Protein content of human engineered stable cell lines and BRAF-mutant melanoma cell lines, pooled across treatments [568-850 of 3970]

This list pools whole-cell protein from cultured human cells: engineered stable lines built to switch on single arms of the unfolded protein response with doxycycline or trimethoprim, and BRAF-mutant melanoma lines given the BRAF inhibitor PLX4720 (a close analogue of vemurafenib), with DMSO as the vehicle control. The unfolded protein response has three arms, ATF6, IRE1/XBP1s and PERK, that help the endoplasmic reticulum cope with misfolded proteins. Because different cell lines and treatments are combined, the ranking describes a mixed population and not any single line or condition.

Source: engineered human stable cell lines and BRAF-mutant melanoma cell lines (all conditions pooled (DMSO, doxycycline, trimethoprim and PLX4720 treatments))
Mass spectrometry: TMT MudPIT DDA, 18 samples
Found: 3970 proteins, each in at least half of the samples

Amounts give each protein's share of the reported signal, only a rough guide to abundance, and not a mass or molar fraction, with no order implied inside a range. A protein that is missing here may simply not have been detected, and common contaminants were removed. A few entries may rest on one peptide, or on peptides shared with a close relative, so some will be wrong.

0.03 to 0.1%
ABCE1 [P61221]
ABCF2 [Q9UG63]
ACO2 [Q99798]
ACOT7 [O00154]
ACTL6A [O96019]
ACTR3 [P61158]
ADSS2 [P30520]
AFG3L2 [Q9Y4W6]
AGPAT4 [Q9NRZ5]
AIFM1 [O95831]
AIMP2 [Q13155]
AKAP12 [Q02952]
ALDH5A1 [P51649]
ANP32E [Q9BTT0]
ANXA11 [P50995]
APEH [P13798]
ARID2 [Q68CP9]
ATP6V1E1 [P36543]
BCCIP [Q9P287]
BZW2 [Q9Y6E2]
CADM1 [Q9BY67]
CAST [P20810]
CC2D1A [Q6P1N0]
CCAR2 [Q8N163]
CDC42 [P60953]
CDC73 [Q6P1J9]
CDV3 [Q9UKY7]
CLPX [O76031]
CLTB [P09497]
CNDP2 [Q96KP4]
CNN3 [Q15417]
CNP [P09543]
COPB1 [P53618]
COPS4 [Q9BT78]
COX5B [P10606]
CPSF7 [Q8N684]
CTNND1 [O60716]
DBNL [Q9UJU6]
DCTN4 [Q9UJW0]
DDB1 [Q16531]
DDOST [P39656]
DDX19A [Q9NUU7]
DHX15 [O43143]
DLAT [P10515]
DNAJA1 [P31689]
DNAJB1 [P25685]
DNAJB11 [Q9UBS4]
DNAJC8 [O75937]
DNPH1 [O43598]
DPYSL2 [Q16555]
DUT [P33316]
EBNA1BP2 [Q99848]
EIF2A [Q9BY44]
EIF2S1 [P05198]
EIF3D [O15371]
EIF3I [Q13347]
EIF4G2 [P78344]
EIF5 [P55010]
EMG1 [Q92979]
ENAH [Q8N8S7]
EPB41L3 [Q9Y2J2]
ERLIN2 [O94905]
ESYT1 [Q9BSJ8]
EXOSC10 [Q01780]
FAM50A [Q14320]
FKBP5 [Q13451]
G3BP1 [Q13283]
GLA [P06280]
GLOD4 [Q9HC38]
GPKOW [Q92917]
GRB2 [P62993]
GRPEL1 [Q9HAV7]
HEXB [P07686]
HEXIM1 [O94992]
HLA-A [P04439]
HNRNPA3 [P51991]
HNRNPD [Q14103]
HTATSF1 [O43719]
IPO7 [O95373]
KHDRBS1 [Q07666]
KIF11 [P52732]
KLC1 [Q07866]
LARP1 [Q6PKG0]
LASP1 [Q14847]
LMAN1 [P49257]
LRRFIP1 [Q32MZ4]
LSM3 [P62310]
LUC7L3 [O95232]
MACF1 [Q9UPN3]
MAPRE1 [Q15691]
ME2 [P23368]
MIA3 [Q5JRA6]
MIF [P14174]
MRPS31 [Q92665]
MSH2 [P43246]
MSN [P26038]
MTHFD1L [Q6UB35]
MTREX [P42285]
MYO6 [Q9UM54]
NDUFA4 [O00483]
NDUFA5 [Q16718]
NHERF1 [O14745]
NOP58 [Q9Y2X3]
NPEPPS [P55786]
NSF [P46459]
NSFL1C [Q9UNZ2]
NT5DC1 [Q5TFE4]
NUCB1 [Q02818]
NUDT5 [Q9UKK9]
PABPN1 [Q86U42]
PACSIN2 [Q9UNF0]
PAFAH1B3 [Q15102]
PCM1 [Q15154]
PCMT1 [P22061]
PDS5A [Q29RF7]
PFKL [P17858]
PFN1 [P07737]
PGD [P52209]
PHPT1 [Q9NRX4]
PIN1 [Q13526]
PITRM1 [Q5JRX3]
PLEC [Q15149]
PPIL1 [Q9Y3C6]
PPP1R7 [Q15435]
PRDX3 [P30048]
PRKAR2A [P13861]
PRMT5 [O14744]
PRPF40A [O75400]
PRPF6 [O94906]
PRPS1 [P60891]
PSAT1 [Q9Y617]
PSIP1 [O75475]
PSMA3 [P25788]
PSMB4 [P28070]
PSMB5 [P28074]
PSMD12 [O00232]
PSMD2 [Q13200]
PSPC1 [Q8WXF1]
PTBP1 [P26599]
PUF60 [Q9UHX1]
RAB1B [Q9H0U4]
RAB35 [Q15286]
RAB5C [P51148]
RARS1 [P54136]
RBBP6 [Q7Z6E9]
RBM27 [Q9P2N5]
RCC1 [P18754]
RCN2 [Q14257]
REEP5 [Q00765]
RPL11 [P62913]
RPL21 [P46778]
RPL23 [P62829]
RPL23A [P62750]
RPL26 [P61254]
RPL27 [P61353]
RPL31 [P62899]
RPL36 [Q9Y3U8]
RPL7A [P62424]
RPL8 [P62917]
RPS14 [P62263]
RPS16 [P62249]
RPS20 [P60866]
RPS25 [P62851]
RPS29 [P62273]
RPS6 [P62753]
SAE1 [Q9UBE0]
SAFB [Q15424]
SARS1 [P49591]
SCFD1 [Q8WVM8]
SCP2 [P22307]
SEC23IP [Q9Y6Y8]
SEPTIN2 [Q15019]
SERPINH1 [P50454]
SF3A3 [Q12874]
SF3B6 [Q9Y3B4]
SMARCA5 [O60264]
SMARCC1 [Q92922]
SMARCE1 [Q969G3]
SMCHD1 [A6NHR9]
SMS [P52788]
SNU13 [P55769]
SNX6 [Q9UNH7]
SOD2 [P04179]
SRP68 [Q9UHB9]
SRPRB [Q9Y5M8]
SRSF7 [Q16629]
STAU1 [O95793]
TCERG1 [O14776]
TES [Q9UGI8]
TFG [Q92734]
TFRC [P02786]
TIMM13 [Q9Y5L4]
TIMM44 [O43615]
TIMM50 [Q3ZCQ8]
TNPO1 [Q92973]
TOMM22 [Q9NS69]
TOR1AIP1 [Q5JTV8]
TSR1 [Q2NL82]
TUBA1B [P68363]
TUBB2B [Q9BVA1]
TXLNA [P40222]
TXLNG [Q9NUQ3]
TXNRD1 [Q16881]
UAP1 [Q16222]
UBE2V2 [Q15819]
UBQLN1 [Q9UMX0]
UGGT1 [Q9NYU2]
UQCRC2 [P22695]
UQCRH [P07919]
USP7 [Q93009]
VARS1 [P26640]
WDR11 [Q9BZH6]
XPO1 [O14980]
ZC3H18 [Q86VM9]

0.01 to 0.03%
ANLN [Q9NQW6]
ANP32B [Q92688]
AP3B1 [O00203]
API5 [Q9BZZ5]
ATP5F1E [P56381]
CD2AP [Q9Y5K6]
CHCHD2 [Q9Y6H1]
CLUH [O75153]
COX5A [P20674]
DBN1 [Q16643]
DCTN3 [O75935]
DDX6 [P26196]
DENR [O43583]
DPP3 [Q9NY33]
DRG1 [Q9Y295]
EDC4 [Q6P2E9]
FDFT1 [P37268]
GIGYF2 [Q6Y7W6]
GPATCH4 [Q5T3I0]
HINT1 [P49773]
HMOX2 [P30519]
HNRNPAB [Q99729]
HNRNPR [O43390]
HNRNPUL2 [Q1KMD3]
HP1BP3 [Q5SSJ5]
ITPK1 [Q13572]
LGALS3BP [Q08380]
LRRC47 [Q8N1G4]
LSM14A [Q8ND56]
M6PR [P20645]
MRPS27 [Q92552]
MTDH [Q86UE4]
MYG1 [Q9HB07]
NAT10 [Q9H0A0]
NDUFAF2 [Q8N183]
NOC3L [Q8WTT2]
OGA [O60502]
OLA1 [Q9NTK5]
PAWR [Q96IZ0]
PCBD1 [P61457]
PRPF3 [O43395]
PRRC2A [P48634]
PSMA1 [P25786]
PSMB6 [P28072]
PSMB7 [Q99436]
PSME1 [Q06323]
PYGL [P06737]
RPL14 [P50914]
RPL15 [P61313]
RPL18A [Q02543]
RPL27A [P46776]
RPS27 [P42677]
RRP1 [P56182]
SART3 [Q15020]
SCRIB [Q14160]
SNRNP70 [P08621]
SNRPB2 [P08579]
SPAG9 [O60271]
SRSF6 [Q13247]
TMEM214 [Q6NUQ4]
TOMM34 [Q15785]
TOMM40 [O96008]
TPM3 [P06753]
TTC1 [Q99614]
TXNL1 [O43396]
UBTF [P17480]
USP9X [Q93008]
WDR1 [O75083]
YLPM1 [P49750]